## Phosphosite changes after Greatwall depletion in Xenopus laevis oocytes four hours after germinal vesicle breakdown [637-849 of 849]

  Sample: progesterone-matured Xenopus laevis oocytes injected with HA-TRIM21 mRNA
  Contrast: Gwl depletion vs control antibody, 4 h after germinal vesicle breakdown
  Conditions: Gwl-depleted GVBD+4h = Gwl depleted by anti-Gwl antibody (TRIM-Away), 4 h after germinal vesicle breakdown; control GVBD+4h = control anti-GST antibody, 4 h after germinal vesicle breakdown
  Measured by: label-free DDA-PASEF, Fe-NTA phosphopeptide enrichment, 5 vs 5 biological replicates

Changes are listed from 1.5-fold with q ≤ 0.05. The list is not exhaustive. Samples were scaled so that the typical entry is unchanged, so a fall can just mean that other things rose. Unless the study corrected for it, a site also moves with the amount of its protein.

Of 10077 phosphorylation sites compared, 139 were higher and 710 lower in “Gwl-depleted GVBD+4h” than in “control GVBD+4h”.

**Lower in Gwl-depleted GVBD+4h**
WD repeat-containing protein 91 (wdr91.L S281) [A0A8J1MK80]: 8.1-fold; MGC86492 protein isoform X1 (XB5768883.L T603) [A0A8J0TXM7]: 8.1-fold; E3 ubiquitin/ISG15 ligase TRIM25 (trim25.S S420) [A0A974BUB0]: 8.1-fold; MGC86492 protein isoform X1 (XB5768883.L T250) [A0A8J0TXM7]: 8.1-fold; Bromodomain adjacent to zinc finger domain protein 1A isoform X1 (baz1a.L S946) [A0A1L8FAQ0]: 8-fold; Cytoplasmic dynein 1 intermediate chain 2 (dync1i2.L S90) [A0A974H413]: 8-fold; Lysine-specific demethylase (XELAEV_18008842mg S796) [A0A974I087]: 8-fold; Protein NDRG2 (ndrg2.L T340) [A0A8J0V9Z7]: 8-fold; Lysine-specific demethylase (XELAEV_18008842mg T797) [A0A974I087]: 8-fold; Myosin light chain kinase, smooth muscle isoform X2 (mylk.L S351) [A0A8J0TX21]: 8-fold; Pcm-1 protein (pcm-1 S1599) [B7ZSB2]: 7.9-fold; LIM domain and actin binding 1 L homeolog (lima1.L S104) [Q5XH65]: 7.9-fold; Neurabin-2 isoform X4 (ppp1r9al.S S221) [A0A8J0TT72]: 7.9-fold; non-specific serine/threonine protein kinase (map4k4.L S710) [A0A8J0UFP8]: 7.8-fold; Rap-GAP domain-containing protein (XELAEV_18047744mg T894) [A0A974H254]: 7.8-fold; GYF domain-containing protein (XELAEV_18019566mg S741) [A0A974HUU9]: 7.8-fold; Eukaryotic translation initiation factor 4B isoform X1 (eif4b.L T226) [A0A1L8HIK9]: 7.8-fold; Nucleoporin NUP53 (nup35.S S138) [A0A1L8EPF0]: 7.8-fold; Charged multivesicular body protein 2b (XELAEV_18014244mg T197) [A0A974HUT7]: 7.8-fold; Proteasome subunit alpha type (psma1.S S247) [Q5XGP0]: 7.7-fold; N-terminal amino-acid N(alpha)-acetyltransferase NatA (naa10.S S173) [A0A974H5J2]: 7.7-fold; Exosome component 10 L homeolog isoform X1 (exosc10.L S794) [A0A8J0T9A3]: 7.7-fold; HEAT repeat-containing protein 6 (heatr6.S S181) [A0A8J1MC19]: 7.6-fold; Sequestosome-1 (sqstm1.L S304) [A0A974HSC5]: 7.6-fold.
BAT2 N-terminal domain-containing protein (XELAEV_18025442mg T2220) [A0A974HLV1]: 7.6-fold; GRB10-interacting GYF protein 2-like isoform X6 (gigyf2.L S316) [A0A8J1KRJ7]: 7.6-fold; RNA polymerase II elongation factor ELL2 (ell2.L S389) [A0A1L8I1T9]: 7.6-fold; Helicase SRCAP (XELAEV_18045635mg T1268) [A0A974C1B0]: 7.6-fold; HECT-type E3 ubiquitin transferase (LOC108704466 T1950) [A0A8J1LHQ4]: 7.6-fold; tRNA-dihydrouridine(47) synthase (dus3l.L S267) [A0A974HF42]: 7.5-fold; PCI domain-containing protein (XELAEV_18043768mg S484) [A0A974BXI8]: 7.5-fold; Protein kinase domain-containing protein (stk31.S S245) [A0A974HDL3]: 7.5-fold; Testis development-related protein-like isoform X1 (tdrp.S S37) [A0A1L8G3L8]: 7.5-fold; MAP7 domain-containing protein 3 (XELAEV_18039019mg T317) [A0A974C7X1]: 7.5-fold; protein-serine/threonine phosphatase (XELAEV_18035107mg S652) [A0A974CG65]: 7.4-fold; Spectrin beta chain (sptbn1.L S2108) [A0A974CT89]: 7.4-fold; Negative elongation factor E (nelfe.S S51) [A0A974C459]: 7.4-fold; G2 and S phase-expressed protein 1 N-terminal domain-containing protein (XELAEV_18017717mg S549) [A0A974DBX0]: 7.4-fold; Velo1 protein (XELAEV_18031248mg S491) [A0A974CM99]: 7.4-fold; Thioredoxin domain-containing protein (XELAEV_18034570mg S108) [A0A974CER5]: 7.4-fold; Ubinuclein-2 isoform X1 (ubn2.L S686) [A0A1L8GNE9]: 7.3-fold; N-terminal amino-acid N(alpha)-acetyltransferase NatA (naa10.S S174) [A0A974H5J2]: 7.2-fold; Lipoma-preferred partner homolog isoform X1 (lpp.S T145) [A0A8J1KVB7]: 7.2-fold; Baculoviral IAP repeat-containing protein 7-B (birc7-b S61) [A9ULZ2]: 7.2-fold; GRAM domain-containing protein (XELAEV_18007956mg S72) [A0A974E1T0]: 7.2-fold; R3H domain-containing protein (XELAEV_18018660mg S574) [A0A974DF93]: 7.1-fold; mitogen-activated protein kinase kinase (XELAEV_18046393mg S27) [A0A974BTP6]: 7-fold; MGC83197 protein (trip4.L S123) [Q6GQZ5]: 7-fold.
Tyrosine--tRNA ligase (yars1.L S358) [A0A1L8HFS5]: 7-fold; Histone H2A (XELAEV_18014220mg S127) [A0A974DHQ8]: 6.9-fold; Ribosomal protein S6 kinase (rps6ka1.L S380) [Q6GR32]: 6.9-fold; Sorting nexin-1 (XELAEV_18018086mg S139) [A0A974HTC3]: 6.9-fold; U3 small nucleolar RNA-interacting protein 2 (rrp9.L T47) [A0A8J0V3S1]: 6.8-fold; Eukaryotic translation initiation factor 4B isoform X1 (eif4b.L S228) [A0A1L8HIK9]: 6.8-fold; Metastasis-associated protein MTA1 isoform X5 (mta1.L S432) [A0A1L8FB44]: 6.7-fold; 26S proteasome non-ATPase regulatory subunit 4 (psmd4.S S364) [Q4V845]: 6.7-fold; MAP7 domain-containing protein 3 (XELAEV_18042330mg T274) [A0A974C3Y0]: 6.7-fold; Eukaryotic translation initiation factor 4 gamma 1 (XELAEV_18029541mg S193) [A0A974CRV4]: 6.7-fold; Eukaryotic translation initiation factor 4 gamma 3 isoform X5 (eif4g3.L S353) [A0A8J0TCN6]: 6.6-fold; Protein ITPRID2 isoform X2 (itprid2.L S1089) [A0A8J0TUR4]: 6.5-fold; Tight junction protein ZO-1 isoform X2 (LOC108712948 S1281) [A0A8J1MSC2]: 6.5-fold; Cell growth-regulating nucleolar protein (XELAEV_18008929mg S219) [A0A974DTU7]: 6.5-fold; E1 ubiquitin-activating enzyme (uba1a S28) [Q801S7]: 6.4-fold; Staphylococcal nuclease domain-containing protein (snd1.L S420) [Q7ZY98]: 6.4-fold; Nucleoporin NUP53 (nup35.S S139) [A0A1L8EPF0]: 6.4-fold; ADP-ribosylation factor GTPase-activating protein 3 (arfgap3.L S459) [Q1JV76]: 6.4-fold; non-specific serine/threonine protein kinase (XELAEV_18008642mg S1005) [A0A974E398]: 6.3-fold; 5'-(N(7)-methylguanosine 5'-triphospho)-[mRNA] hydrolase (DCP1 S479) [Q45NB8]: 6.3-fold; Opioid growth factor receptor-like protein 1 (LOC108702031 T274) [A0A1L8ET41]: 6.3-fold; Nucleosome assembly protein 1-like 4 isoform X3 (nap1l4.S S16) [A0A8J0VAH8]: 6.3-fold; Myotubularin (XELAEV_18038855mg S578) [A0A974C6S0]: 6.2-fold; Disks large-associated protein 5 isoform X2 (dlgap5.S S279) [A0A8J0TLT8]: 6.1-fold.
LIM domain and actin-binding protein 1 isoform X1 (lima1.S S105) [A0A1L8HAA9]: 6.1-fold; Eukaryotic translation initiation factor 4B (eif4b.S S220) [A0A8J0ULY7]: 6.1-fold; HIRA-interacting protein 3 (hirip3.S S128) [A0A8J0U4X1]: 6-fold; Gephyrin L homeolog (gphn.L S369) [Q6DF77]: 6-fold; FUSE binding protein-like protein (fubp1.L S75) [Q8AX84]: 6-fold; RCR-type E3 ubiquitin transferase (mycbp2.L S2795) [A0A8J0UIW1]: 5.9-fold; G2 and S phase-expressed protein 1 N-terminal domain-containing protein (XELAEV_18017717mg S497) [A0A974DBX0]: 5.9-fold; CCR4-NOT transcription complex subunit 2 (cnot2.L S224) [A0A1L8GYK2]: 5.9-fold; Reticulon (rtn4.S S743) [A0A974CS84]: 5.8-fold; Rab-like protein 6 isoform X2 (rabl6.S S384) [A0A1L8F0V6]: 5.8-fold; Transcriptional coactivator YAP1-A isoform X1 (yap1.L S80) [A0A1L8HJ61]: 5.8-fold; Hamartin isoform X5 (tsc1.S S480) [A0A1L8F1A4]: 5.7-fold; WD repeat and coiled-coil-containing protein (XELAEV_18028119mg S473) [A0A974HKT8]: 5.7-fold; Rab-like protein 6 isoform X2 (rabl6.S S387) [A0A1L8F0V6]: 5.7-fold; NIPA-like protein (XELAEV_18017898mg S335) [A0A974DCE6]: 5.7-fold; DNA (cytosine-5)-methyltransferase (dnmt1.L T175) [P79922]: 5.6-fold; Uncharacterized protein (trim28.S S464) [A0A974CCP9]: 5.6-fold; WD repeat-containing protein 91 (wdr91.L S318) [A0A8J1MK80]: 5.6-fold; Serine/threonine-protein kinase mos (mos S3) [P12965]: 5.6-fold; Nucleoporin 214 L homeolog (nup214.L T1010) [Q9PVZ2]: 5.5-fold; E3 ubiquitin-protein ligase RBBP6 isoform X1 (LOC108703200 S1788) [A0A8J1LY19]: 5.5-fold; PH domain-containing protein (XELAEV_18022865mg S410) [A0A974HNK3]: 5.5-fold; RING-type E3 ubiquitin transferase (XELAEV_18046308mg S58) [A0A974BT33]: 5.5-fold; Protein MCM10 homolog (mcm10 S673) [Q5EAW4]: 5.5-fold.
PCI domain-containing protein (XELAEV_18043768mg S470) [A0A974BXI8]: 5.4-fold; Midasin (XELAEV_18027277mg S5232) [A0A974HJW6]: 5.3-fold; Pcm-1 protein (pcm-1 S992) [B7ZSB2]: 5.2-fold; LOC398610 protein (LOC398610 S102) [A1A5J1]: 5.2-fold; RRM domain-containing protein (srsf11.S S180) [A0A974D199]: 5.1-fold; 26S proteasome non-ATPase regulatory subunit 4 (psmd4.S S361) [Q4V845]: 5.1-fold; Plasminogen activator inhibitor 1 RNA-binding protein isoform X1 (serbp1.L T378) [A0A1L8GLU2]: 5.1-fold; Ribosomal protein S6 kinase (rps6ka1.L S363) [Q6GR32]: 5.1-fold; Rap-GAP domain-containing protein (tsc2.L S1210) [A0A974C0J8]: 5-fold; Spindle and kinetochore-associated protein 1 (XELAEV_18008445mg S108) [A0A974I631]: 5-fold; Endoplasmic reticulum junction formation protein lunapark (lnpk.L T219) [A0A8J0TJK3]: 4.9-fold; MPN domain-containing protein (stambpl1.L S237) [A0A974HB18]: 4.9-fold; Single stranded DNA binding protein 3 L homeolog (ssbp3.L S350 and/or T363) [Q801Q3]: 4.9-fold; Serine/threonine-protein kinase greatwall (XELAEV_18030757mg S677) [A0A974HF09]: 4.8-fold; Protein PRRC2A isoform X1 (prrc2a.S S163) [A0A8J0TR46]: 4.8-fold; enoyl-CoA hydratase (XELAEV_18030252mg S399) [A0A974CTN7]: 4.7-fold; Velo1 protein (XELAEV_18031248mg S488) [A0A974CM99]: 4.7-fold; Coatomer subunit delta (LOC108696439 S255) [A0A8J0TB09]: 4.6-fold; ADF-H domain-containing protein (XELAEV_18021376mg S302) [A0A974HRL8]: 4.6-fold; DNA primase large subunit (XELAEV_18029485mg S476) [A0A974HHL3]: 4.6-fold; Dynein light intermediate chain (dync1li2.L T434) [Q0P3S2]: 4.6-fold; PCI domain-containing protein (XELAEV_18043768mg S464) [A0A974BXI8]: 4.5-fold; Coatomer subunit delta (arcn1.S S255) [Q7T0U9]: 4.5-fold; ADF-H domain-containing protein (XELAEV_18021376mg S306) [A0A974HRL8]: 4.5-fold.
Anaphase-promoting complex subunit 5 (anapc5.L T235) [Q0IH16]: 4.5-fold; YTH domain-containing family protein (ythdf2.S T294) [Q6NTK2]: 4.5-fold; Ribosomal protein S6 kinase (rps6ka1.L S396) [Q6GR32]: 4.5-fold; Protein ITPRID2 isoform X2 (itprid2.L S1165) [A0A8J0TUR4]: 4.5-fold; Integrator complex subunit 12 (XELAEV_18005702mg S125) [A0A974I3H2]: 4.4-fold; RCR-type E3 ubiquitin transferase (mycbp2.L S2797) [A0A8J0UIW1]: 4.4-fold; Ankyrin repeat and KH domain-containing protein 1 isoform X1 (ankhd1.S S179) [A0A8J1MS88]: 4.4-fold; Dynein light intermediate chain (dync1li2.L S436) [Q0P3S2]: 4.3-fold; Supervillin isoform X9 (LOC108719847 T883) [A0A8J1L1A7]: 4.3-fold; Ubinuclein-2 isoform X1 (ubn2.L T952) [A0A1L8GNE9]: 4.3-fold; non-specific serine/threonine protein kinase (pak2.L S150) [A0A1L8GBH3]: 4.3-fold; Tight junction protein ZO-1 isoform X6 (tjp1.S S1207) [A0A8J1MML1]: 4.2-fold; ATPase family protein 2 homolog (afg2a.L S198) [A0A1L8HUU1]: 4.2-fold; Protein inturned (intu.S S752) [A0A1L8HLW4]: 4-fold; Protein GLUTELIN PRECURSOR ACCUMULATION 3 isoform X4 (LOC108698685 S188) [A0A8J0THY8]: 3.9-fold; replication Timing regulatory factor 1 S homeolog isoform X1 (rif1.S S2325) [A0A1L8EP28]: 3.9-fold; Integrator complex subunit 12 (XELAEV_18005702mg S124) [A0A974I3H2]: 3.9-fold; Nucleoporin NUP188 (nup188.S S1521) [A0A1L8F1N1]: 3.8-fold; DNA helicase (blm.L S425) [A0A1L8H1D5]: 3.7-fold; Uncharacterized protein (trim28.S S465) [A0A974CCP9]: 3.7-fold; PCNA-associated factor (pclaf.L S77) [A0A1L8H048]: 3.7-fold; Poly [ADP-ribose] polymerase (parp1.L S65) [Q2NLA7]: 3.6-fold; Protein LSM14 homolog A-B isoform X1 (lsm14a.S S182) [A0A8J0TVZ9]: 3.4-fold; WASH complex subunit 2C isoform X3 (washc2a.L S307) [A0A8J0T144]: 3.4-fold.
non-specific serine/threonine protein kinase (mast2.S S1910) [A0A8J0V6W8]: 3.3-fold; Uncharacterized protein LOC734528 isoform X3 (tjp3.L S140) [A0A1L8HW84]: 3.2-fold; Trafficking protein particle complex subunit 12 (trappc12.S S230) [A0A8J0VDI2]: 3.2-fold; creatine kinase (ckb.L S15) [A0A974C888]: 3.1-fold; creatine kinase (ckb.L Y14) [A0A974C888]: 3-fold; Oocyte-specific histone RNA stem-loop-binding protein 2 isoform X3 (XB5920187.S S81) [A0A8J0UT48]: 2.8-fold; Eukaryotic translation initiation factor 3 subunit H (eif3h.L T276) [A0A1L8FZW4]: 2.7-fold; Dynein light intermediate chain (dync1li1.S S407) [Q9DDL0]: 2.6-fold; ATP-dependent RNA helicase ddx6 (ddx6 S16) [P54824]: 2.2-fold.

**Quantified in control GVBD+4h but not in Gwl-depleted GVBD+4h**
Autophagy-related protein 16 isoform X8 (atg16l1.L S70) [A0A8J0VDF4]: 4/5 replicates; Transcription activation suppressor L homeolog isoform X1 (tasor.L S44) [A0A8J0U4D0]: 4/5 replicates; Pcm-1 protein (pcm-1 S809) [B7ZSB2]: 5/5 replicates; Glutamyl-prolyl-tRNA synthetase 1 S homeolog (eprs1.S S803) [B1WBE0]: 4/5 replicates; Eukaryotic translation initiation factor 2A (eif2a.L T475) [A0A1L8GAF3]: 4/5 replicates; Hamartin isoform X5 (tsc1.S S640) [A0A1L8F1A4]: 4/5 replicates; Trinucleotide repeat-containing gene 6B protein isoform X1 (tnrc6b.S S1278) [A0A8J1KJS1]: 5/5 replicates; Protein kinase C-binding protein 1 isoform X8 (zmynd8.S T1165) [A0A8J1LWN2]: 5/5 replicates; Centrosome and spindle pole-associated protein 1 isoform X5 (cspp1.L S68) [A0A8J1L071]: 4/5 replicates; Mediator of RNA polymerase II transcription subunit 13 (XELAEV_18010375mg S743) [A0A974I1X9]: 4/5 replicates; POF1B, actin binding protein S homeolog (pof1b.S S265) [B1H1Q8]: 5/5 replicates; Mediator of DNA damage checkpoint protein 1 (A0A1X9RKF2 S1307): 4/5 replicates; Ankyrin repeat domain-containing protein 27 isoform X2 (ankrd27.L S915 and/or S916) [A0A8J0UW20]: 5/5 replicates; replication Timing regulatory factor 1 S homeolog isoform X1 (rif1.S S1235) [A0A1L8EP28]: 5/5 replicates; Afadin isoform X4 (afdn.S T1144) [A0A8J1KUH2]: 5/5 replicates; Son of sevenless homolog 1 (sos1.L S1160) [A0A1L8G7X8]: 5/5 replicates; MAP7 domain-containing protein 1 isoform X1 (map7d1.L S123) [A0A8J0UEI1]: 4/5 replicates; Kanadaptin isoform X2 (slc4a1ap.L S193) [A0A8J1KQL7]: 5/5 replicates; [histone H3]-lysine(4) N-methyltransferase (kmt2c.S S4174) [A0A8J0VQ22]: 4/5 replicates; MICAL-like protein 2 (micall2.S T430) [A0A1L8EQI6]: 5/5 replicates; Oxidation resistance protein 1 (oxr1.L T498) [A0A8J1KY04]: 5/5 replicates; Rab11 family-interacting protein 1 (rab11fip1.L T276) [A0A974HTP5]: 4/5 replicates; Eukaryotic translation initiation factor 4B isoform X1 (eif4b.L S515) [A0A1L8HIK9]: 5/5 replicates; LIM and SH3 domain protein 1 (lasp1.L S158) [Q7ZXN2]: 4/5 replicates; Syndetin isoform X1 (vps50.L S15) [A0A1L8FVT7]: 4/5 replicates.
BTB domain containing 8 L homeolog (btbd8.L S1217) [Q3SYN0]: 4/5 replicates; RCR-type E3 ubiquitin transferase (mycbp2.L Y2800) [A0A8J0UIW1]: 4/5 replicates; Pseudouridine synthase I TruA alpha/beta domain-containing protein (XELAEV_18010570mg S22) [A0A974DUE2]: 4/5 replicates; Leucine-rich repeat flightless-interacting protein 2 (lrrfip2.L T340) [A0A8J1KVM9]: 4/5 replicates; Flocculation protein FLO11 isoform X2 (LOC108717717 S67) [A0A8J1KTV8]: 4/5 replicates; Eukaryotic translation initiation factor 4 gamma 1 (XELAEV_18029541mg T1233) [A0A974CRV4]: 4/5 replicates; [histone H3]-lysine(4) N-methyltransferase (XELAEV_18013321mg S1364) [A0A974DPF1]: 5/5 replicates; Ectopic P granules protein 5 homolog (epg5.L T169) [A0A8J1L9J1]: 4/5 replicates; Protein Daple isoform X2 (ccdc88c.L S1588) [A0A8J0TLH1]: 5/5 replicates; RBR-type E3 ubiquitin transferase (XELAEV_18026429mg S609) [A0A974HIR8]: 5/5 replicates; PCNA-associated factor (pclaf T28) [Q5HZL4]: 5/5 replicates; DC1I2 protein (dync1i2.S T88) [A0A974H194]: 4/5 replicates; calcium/calmodulin-dependent protein kinase (XELAEV_18037152mg S94) [A0A974CBL3]: 4/5 replicates; RAB11-binding protein RELCH homolog isoform X6 (relch.S S189) [A0A8J1L3N6]: 4/5 replicates; Supervillin isoform X9 (LOC108719847 S330) [A0A8J1L1A7]: 4/5 replicates; G2 and S-phase expressed 1 S homeolog isoform X1 (gtse1.S S520) [A0A8J0UUP6]: 4/5 replicates; RBR-type E3 ubiquitin transferase (XELAEV_18026429mg S607) [A0A974HIR8]: 5/5 replicates; DNA helicase (chd4.L S1235) [A0A8J0T5U5]: 5/5 replicates; A-kinase anchor protein 9 isoform X7 (akap9.S S2933) [A0A8J0VJJ7]: 5/5 replicates; Rab11 family-interacting protein 1 (rab11fip1.L S278) [A0A974HTP5]: 5/5 replicates; Zinc finger and BTB domain-containing protein 18.3 isoform X1 (zbtb18.S T437) [A0A8J0VDJ2]: 4/5 replicates; Optineurin (optn.S T182) [A1L2U3]: 5/5 replicates; RBR-type E3 ubiquitin transferase (XELAEV_18026429mg T610) [A0A974HIR8]: 5/5 replicates; Helicase SRCAP (XELAEV_18045635mg S236) [A0A974C1B0]: 4/5 replicates; MAX gene-associated protein isoform X1 (mga.L S433 and/or S436) [A0A1L8FAD9]: 4/5 replicates.
SUN domain-containing protein 1 isoform X7 (sun1.L S11) [A0A8J0TVM9]: 4/5 replicates; MGC85474 protein (nelfa.L T254) [Q66IR5]: 5/5 replicates; Zinc finger protein 703-A (znf703-a S180) [Q7ZWN6]: 4/5 replicates; RNA-binding protein 27 isoform X1 (rbm27.S S949) [A0A8J0UY23]: 4/5 replicates; Pcm-1 protein (pcm-1 S592) [B7ZSB2]: 5/5 replicates; Afadin isoform X4 (afdn.S T176) [A0A8J1KUH2]: 5/5 replicates; Transketolase (tkt.L T624) [Q6PAD4]: 4/5 replicates; Afadin isoform X4 (afdn.S S175) [A0A8J1KUH2]: 4/5 replicates; XEco2 (xeco2 T227) [A8QZK6]: 4/5 replicates; Eukaryotic translation initiation factor 4B isoform X1 (eif4b.L S518) [A0A1L8HIK9]: 5/5 replicates.